## Proteome of non-diabetic human neural retina after ex vivo explant culture [1-189 of 2084]

Neural retinas were dissected from non-diabetic cadaver donor eyes with the vitreous and retinal pigment epithelium removed, then cultured as explants for five days in medium containing exosome-depleted fetal bovine serum. The tissue was then lysed and its proteins measured. These samples are the non-diabetic tissue reference for a study of extracellular vesicles in diabetic retinopathy.

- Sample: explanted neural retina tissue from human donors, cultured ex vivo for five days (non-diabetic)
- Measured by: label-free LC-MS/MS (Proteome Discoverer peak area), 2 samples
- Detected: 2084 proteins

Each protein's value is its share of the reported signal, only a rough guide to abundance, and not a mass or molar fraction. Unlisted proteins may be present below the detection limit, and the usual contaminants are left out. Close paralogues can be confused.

| Rank | Symbol | Protein name | Share (ppm) | Found in |
| --- | --- | --- | --- | --- |
| 1 | H2AC4 | Histone H2A type 1-B/E | 31000 | 2/2 |
| 2 | H2AC20 | Histone H2A type 2-C | 31000 | 2/2 |
| 3 | GAPDH | Glyceraldehyde-3-phosphate dehydrogenase | 29000 | 2/2 |
| 4 | ENO1 | Alpha-enolase | 26000 | 2/2 |
| 5 | TUBA1A | Tubulin alpha-1A chain | 26000 | 2/2 |
| 6 | TUBA1C | Tubulin alpha-1C chain | 26000 | 2/2 |
| 7 | H4C1 | Histone H4 | 23000 | 2/2 |
| 8 | VIM | Vimentin | 22000 | 2/2 |
| 9 | TUBB2B | Tubulin beta-2B chain | 21000 | 2/2 |
| 10 | TUBB4B | Tubulin beta-4B chain | 21000 | 2/2 |
| 11 | TUBB | Tubulin beta chain | 21000 | 2/2 |
| 12 | TUBB3 | Tubulin beta-3 chain | 21000 | 2/2 |
| 13 | H2AX | Histone H2AX | 20000 | 2/2 |
| 14 | TUBB4A | Tubulin beta-4A chain | 17000 | 2/2 |
| 15 | H2BC26 | Histone H2B type 3-B | 17000 | 2/2 |
| 16 | TUBA4A | Tubulin alpha-4A chain | 15000 | 2/2 |
| 17 | TUBA8 | Tubulin alpha-8 chain | 15000 | 2/2 |
| 18 | HBB | Hemoglobin subunit beta | 13000 | 2/2 |
| 19 | H2BC12 | Histone H2B type 1-K | 13000 | 2/2 |
| 20 | ENO3 | Beta-enolase | 12000 | 2/2 |
| 21 | H2AC21 | Histone H2A type 2-B | 12000 | 2/2 |
| 22 | CA2 | Carbonic anhydrase 2 | 12000 | 2/2 |
| 23 | CKB | Creatine kinase B-type | 12000 | 2/2 |
| 24 | TUBB6 | Tubulin beta-6 chain | 12000 | 2/2 |
| 25 | HBD | Hemoglobin subunit delta | 10000 | 2/2 |
| 26 | RLBP1 | Retinaldehyde-binding protein 1 | 9700 | 2/2 |
| 27 | H3F3B | Histone H3.3 | 9000 | 2/2 |
| 28 | H2AZ1 | Histone H2A.Z | 8600 | 2/2 |
| 29 | H3-7 | Histone H3-7 | 8400 | 2/2 |
| 30 | HBA2 | HCG1745306, isoform CRA_a | 8100 | 2/2 |
| 31 | HBA1 | Hemoglobin subunit alpha | 8100 | 2/2 |
| 32 | H1-2 | Histone H1.2 | 7500 | 2/2 |
| 33 | H1-4 | Histone H1.4 | 7400 | 2/2 |
| 34 | TUBB1 | Tubulin beta-1 chain | 7100 | 2/2 |
| 35 | PKM | Pyruvate kinase PKM | 7100 | 2/2 |
| 36 | ACTG1 | Actin, cytoplasmic 2 | 7000 | 2/2 |
| 37 | TUBAL3 | Tubulin alpha chain-like 3 | 6100 | 2/2 |
| 38 | HBG2 | Hemoglobin subunit gamma-2 | 5800 | 2/2 |
| 39 | INA | Alpha-internexin | 4700 | 2/2 |
| 40 | NEFM | Neurofilament medium polypeptide | 4700 | 2/2 |
| 41 | ACTC1 | Actin, alpha cardiac muscle 1 | 4600 | 2/2 |
| 42 | CRABP1 | Cellular retinoic acid-binding protein 1 | 4400 | 2/2 |
| 43 | ACTA2 | Actin, aortic smooth muscle | 4300 | 2/2 |
| 44 | ENO2 | Gamma-enolase | 4300 | 2/2 |
| 45 | PGK1 | Phosphoglycerate kinase 1 | 4300 | 2/2 |
| 46 | TPI1 | Triosephosphate isomerase | 3900 | 2/2 |
| 47 | CRYM | Ketimine reductase mu-crystallin | 3800 | 2/2 |
| 48 | LDHA | L-lactate dehydrogenase A chain | 3500 | 2/2 |
| 49 | PEBP1 | Phosphatidylethanolamine-binding protein 1 | 3300 | 2/2 |
| 50 | RPS27A | Ubiquitin-ribosomal protein eS31 fusion protein | 3000 | 2/2 |
| 51 | DPYSL2 | Dihydropyrimidinase-related protein 2 | 2900 | 2/2 |
| 52 | CRYAA | Alpha-crystallin A chain | 2900 | 2/2 |
| 53 | VAT1L | Synaptic vesicle membrane protein VAT-1 homolog-like | 2800 | 2/2 |
| 54 | GNB1 | Guanine nucleotide-binding protein G(I)/G(S)/G(T) subunit beta-1 | 2800 | 2/2 |
| 55 | PKLR | Pyruvate kinase PKLR | 2800 | 2/2 |
| 56 | ALDOA | Fructose-bisphosphate aldolase A | 2700 | 2/2 |
| 57 | SOD1 | Superoxide dismutase [Cu-Zn] | 2700 | 2/2 |
| 58 | MACROH2A1 | Core histone macro-H2A.1 | 2500 | 2/2 |
| 59 | SLC25A4 | ADP/ATP translocase 1 | 2500 | 2/2 |
| 60 | SLC25A6 | ADP/ATP translocase 3 | 2500 | 2/2 |
| 61 | POTEJ | POTE ankyrin domain family member J | 2500 | 2/2 |
| 62 | PGAM1 | Phosphoglycerate mutase 1 | 2500 | 2/2 |
| 63 | SLC25A5 | ADP/ATP translocase 2 | 2500 | 2/2 |
| 64 | VDAC1 | Non-selective voltage-gated ion channel VDAC1 | 2500 | 2/2 |
| 65 | ANXA5 | Annexin A5 | 2500 | 2/2 |
| 66 | PRDX6 | Peroxiredoxin-6 | 2300 | 2/2 |
| 67 | YWHAZ | 14-3-3 protein zeta/delta | 2300 | 2/2 |
| 68 | POTEKP | Putative beta-actin-like protein 3 | 2300 | 2/2 |
| 69 | PPIA | Peptidyl-prolyl cis-trans isomerase A | 2200 | 2/2 |
| 70 | EEF1A1 | Elongation factor 1-alpha 1 | 2200 | 2/2 |
| 71 | ATP5F1B | ATP synthase F(1) complex subunit beta, mitochondrial | 2100 | 2/2 |
| 72 | YWHAE | 14-3-3 protein epsilon | 2100 | 2/2 |
| 73 | GLUL | Glutamine synthetase | 2100 | 2/2 |
| 74 | HNRNPA2B1 | Heterogeneous nuclear ribonucleoproteins A2/B1 | 2000 | 2/2 |
| 75 | SAG | S-arrestin | 2000 | 2/2 |
| 76 | NEFL | Neurofilament light polypeptide | 2000 | 2/2 |
| 77 | MACROH2A2 | Core histone macro-H2A.2 | 1900 | 2/2 |
| 78 | ACTBL2 | Beta-actin-like protein 2 | 1900 | 2/2 |
| 79 | MIF | Macrophage migration inhibitory factor | 1900 | 2/2 |
| 80 | GFAP | Glial fibrillary acidic protein | 1900 | 2/2 |
| 81 | YWHAG | 14-3-3 protein gamma | 1900 | 2/2 |
| 82 | ALDOC | Fructose-bisphosphate aldolase C | 1900 | 2/2 |
| 83 | NEFH | Neurofilament heavy polypeptide | 1800 | 2/2 |
| 84 | COL4A1 | Collagen alpha-1(IV) chain | 1800 | 1/2 |
| 85 | ATP5F1A | ATP synthase F(1) complex subunit alpha, mitochondrial | 1800 | 2/2 |
| 86 | BASP1 | Brain acid soluble protein 1 | 1800 | 2/2 |
| 87 | GNAT1 | Guanine nucleotide-binding protein G(t) subunit alpha-1 | 1800 | 2/2 |
| 88 | GSTP1 | Glutathione S-transferase P | 1700 | 2/2 |
| 89 | ATP1A3 | Sodium/potassium-transporting ATPase subunit alpha-3 | 1700 | 2/2 |
| 90 | GSTM2 | Glutathione S-transferase Mu 2 | 1700 | 2/2 |
| 91 | ALB | Albumin | 1700 | 2/2 |
| 92 | YWHAQ | 14-3-3 protein theta | 1700 | 2/2 |
| 93 | PRDX1 | Peroxiredoxin-1 | 1600 | 2/2 |
| 94 | GSTM3 | Glutathione S-transferase Mu 3 | 1600 | 2/2 |
| 95 | EEF1A2 | Elongation factor 1-alpha 2 | 1600 | 2/2 |
| 96 | GNAO1 | Guanine nucleotide-binding protein G(o) subunit alpha | 1600 | 2/2 |
| 97 | PARK7 | Parkinson disease protein 7 | 1600 | 2/2 |
| 98 | PRDX2 | Peroxiredoxin-2 | 1600 | 2/2 |
| 99 | ATP1A1 | Sodium/potassium-transporting ATPase subunit alpha-1 | 1500 | 2/2 |
| 100 | HSPA8 | Heat shock cognate 71 kDa protein | 1500 | 2/2 |
| 101 | GPI | Glucose-6-phosphate isomerase | 1400 | 2/2 |
| 102 | CRYAB | Alpha-crystallin B chain | 1400 | 2/2 |
| 103 | CANX | Calnexin | 1400 | 2/2 |
| 104 | ATP1A2 | ATPase, Na+/K+ transporting, alpha 2 (+) polypeptide | 1400 | 2/2 |
| 105 | HSPA2 | Heat shock-related 70 kDa protein 2 | 1400 | 2/2 |
| 106 | NCAM1 | Neural cell adhesion molecule 1 | 1400 | 2/2 |
| 107 | GNAI2 | Guanine nucleotide-binding protein G(i) subunit alpha-2 | 1400 | 2/2 |
| 108 | YWHAB | 14-3-3 protein beta/alpha | 1400 | 2/2 |
| 109 | CALR | Calreticulin | 1400 | 2/2 |
| 110 | ESD | S-formylglutathione hydrolase | 1300 | 2/2 |
| 111 | COL4A2 | Collagen alpha-2(IV) chain | 1300 | 1/2 |
| 112 | YWHAH | 14-3-3 protein eta | 1300 | 2/2 |
| 113 | HSP90AA1 | Heat shock protein HSP 90-alpha | 1300 | 2/2 |
| 114 | GNAI3 | Guanine nucleotide-binding protein G(i) subunit alpha-3 | 1300 | 2/2 |
| 115 | GNB2 | Guanine nucleotide-binding protein G(I)/G(S)/G(T) subunit beta-2 | 1200 | 2/2 |
| 116 | PGM2 | Phosphopentomutase | 1200 | 2/2 |
| 117 | HNRNPC | Heterogeneous nuclear ribonucleoproteins C1/C2 | 1200 | 2/2 |
| 118 | PGAM2 | Phosphoglycerate mutase 2 | 1200 | 2/2 |
| 119 | CALM1 | Calmodulin | 1200 | 2/2 |
| 120 | CRMP1 | Dihydropyrimidinase-related protein 1 | 1200 | 2/2 |
| 121 | LGALS1 | Galectin-1 | 1200 | 2/2 |
| 122 | VDAC2 | Non-selective voltage-gated ion channel VDAC2 | 1200 | 2/2 |
| 123 | HSPA5 | Endoplasmic reticulum chaperone BiP | 1100 | 2/2 |
| 124 | RCVRN | Recoverin | 1100 | 2/2 |
| 125 | PRPH | Peripherin | 1100 | 2/2 |
| 126 | CFL2 | Cofilin-2 | 1100 | 2/2 |
| 127 | LDHB | L-lactate dehydrogenase B chain | 1100 | 2/2 |
| 128 | PYGL | Glycogen phosphorylase, liver form | 1100 | 2/2 |
| 129 | GNAS | Guanine nucleotide-binding protein G(s) subunit alpha isoforms short | 1100 | 2/2 |
| 130 | GNB4 | Guanine nucleotide-binding protein subunit beta-4 | 1100 | 2/2 |
| 131 | GNAT2 | Guanine nucleotide-binding protein G(t) subunit alpha-2 | 1100 | 2/2 |
| 132 | FABP7 | Fatty acid-binding protein, brain | 1100 | 2/2 |
| 133 | EPB41L2 | Band 4.1-like protein 2 | 1000 | 2/2 |
| 134 | HNRNPU | Heterogeneous nuclear ribonucleoprotein U | 1000 | 2/2 |
| 135 | VDAC3 | Non-selective voltage-gated ion channel VDAC3 | 1000 | 2/2 |
| 136 | SPTAN1 | Spectrin alpha chain, non-erythrocytic 1 | 1000 | 2/2 |
| 137 | MDH2 | Malate dehydrogenase, mitochondrial | 1000 | 2/2 |
| 138 | GDI1 | Rab GDP dissociation inhibitor alpha | 1000 | 2/2 |
| 139 | HSP90AB1 | Heat shock protein HSP 90-beta | 1000 | 2/2 |
| 140 | SLC1A3 | Amino acid transporter | 980 | 2/2 |
| 141 | HSPA1A | Heat shock 70 kDa protein 1A/1B | 970 | 2/2 |
| 142 | GDI2 | Rab GDP dissociation inhibitor beta | 970 | 2/2 |
| 143 | DDAH1 | N(G),N(G)-dimethylarginine dimethylaminohydrolase 1 | 970 | 2/2 |
| 144 | PEA15 | Astrocytic phosphoprotein PEA-15 | 970 | 2/2 |
| 145 | MATR3 | Matrin-3 | 910 | 2/2 |
| 146 | RHO | Rhodopsin | 910 | 2/2 |
| 147 | CLTC | Clathrin heavy chain 1 | 910 | 2/2 |
| 148 | ARF3 | ADP-ribosylation factor 3 | 910 | 2/2 |
| 149 | ARF1 | ADP-ribosylation factor 1 | 910 | 2/2 |
| 150 | RTN4 | Reticulon-4 | 900 | 2/2 |
| 151 | GSTM1 | Glutathione S-transferase Mu 1 | 900 | 2/2 |
| 152 | GSTM4 | Glutathione S-transferase Mu 4 | 900 | 2/2 |
| 153 | MDH1 | Malate dehydrogenase, cytoplasmic | 900 | 2/2 |
| 154 | HP1BP3 | Heterochromatin protein 1-binding protein 3 | 870 | 2/2 |
| 155 | PSAP | Prosaposin | 860 | 2/2 |
| 156 | COX5A | Cytochrome c oxidase subunit 5A, mitochondrial | 850 | 2/2 |
| 157 | VAMP3 | Vesicle-associated membrane protein 3 | 850 | 2/2 |
| 158 | DPYSL3 | Dihydropyrimidinase-related protein 3 | 840 | 2/2 |
| 159 | HNRNPA3 | Heterogeneous nuclear ribonucleoprotein A3 | 800 | 2/2 |
| 160 | TKT | Transketolase | 770 | 2/2 |
| 161 | HNRNPD | Heterogeneous nuclear ribonucleoprotein D0 | 770 | 2/2 |
| 162 | AK1 | Adenylate kinase isoenzyme 1 | 760 | 2/2 |
| 163 | ARRB1 | Beta-arrestin-1 | 750 | 2/2 |
| 164 | AGL | Glycogen debranching enzyme | 740 | 2/2 |
| 165 | ATP5F1C | ATP synthase F(1) complex subunit gamma, mitochondrial | 730 | 2/2 |
| 166 | PYGB | Glycogen phosphorylase, brain form | 710 | 2/2 |
| 167 | COX7C | Cytochrome c oxidase subunit 7C, mitochondrial | 710 | 2/2 |
| 168 | HNRNPK | Heterogeneous nuclear ribonucleoprotein K | 700 | 2/2 |
| 169 | GOT2 | Aspartate aminotransferase, mitochondrial | 670 | 2/2 |
| 170 | ABAT | 4-aminobutyrate aminotransferase, mitochondrial | 670 | 2/2 |
| 171 | PYGM | Glycogen phosphorylase, muscle form | 660 | 2/2 |
| 172 | GSTM5 | Glutathione S-transferase Mu 5 | 650 | 2/2 |
| 173 | SLC25A3 | Phosphate carrier protein, mitochondrial | 650 | 2/2 |
| 174 | PDIA3 | Protein disulfide-isomerase A3 | 650 | 2/2 |
| 175 | UCHL1 | Ubiquitin carboxyl-terminal hydrolase isozyme L1 | 650 | 2/2 |
| 176 | ATP1B1 | Sodium/potassium-transporting ATPase subunit beta-1 | 640 | 2/2 |
| 177 | H1-0 | Histone H1.0 | 630 | 2/2 |
| 178 | SLC2A1 | Solute carrier family 2, facilitated glucose transporter member 1 | 630 | 2/2 |
| 179 | ARF5 | ADP-ribosylation factor 5 | 630 | 2/2 |
| 180 | FABP5 | Fatty acid-binding protein 5 | 620 | 2/2 |
| 181 | ANXA2 | Annexin A2 | 620 | 2/2 |
| 182 | PPA1 | Inorganic pyrophosphatase | 620 | 2/2 |
| 183 | ARF4 | ADP-ribosylation factor 4 | 610 | 2/2 |
| 184 | HNRNPA1 | Heterogeneous nuclear ribonucleoprotein A1 | 610 | 2/2 |
| 185 | TALDO1 | Transaldolase | 600 | 2/2 |
| 186 | PFKM | ATP-dependent 6-phosphofructokinase, muscle type | 600 | 2/2 |
| 187 | HNRNPDL | Heterogeneous nuclear ribonucleoprotein D-like | 590 | 2/2 |
| 188 | CYCS | Cytochrome c | 580 | 2/2 |
| 189 | TRAP1 | Heat shock protein 75 kDa, mitochondrial | 580 | 1/2 |

Alongside histones, tubulins and glycolytic enzymes, Müller glia markers such as retinaldehyde-binding protein 1, cellular retinoic acid-binding protein 1 and carbonic anhydrase 2 rank high, as do the neuronal proteins alpha-internexin, neurofilament medium chain and gamma-enolase. The hemoglobin chains probably come from blood retained in the tissue, though the high level of the fetal gamma chain suggests some also comes from the fetal bovine serum in the medium. The explants had been in culture for five days, so stress and degeneration may have shifted some protein levels away from those of fresh retina.